**PC O-39:3**

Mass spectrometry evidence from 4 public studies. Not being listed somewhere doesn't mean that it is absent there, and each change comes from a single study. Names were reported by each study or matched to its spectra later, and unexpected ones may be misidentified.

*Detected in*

- whole body (Haemonchus contortus) | 1 study
- blood serum (Mus musculus) | 1 study
- liver (Mus musculus) | 1 study

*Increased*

- lauric acid-rich diet vs normal chow, both with vehicle, in plasma of female mice with experimental autoimmune encephalomyelitis: 2× (n=9)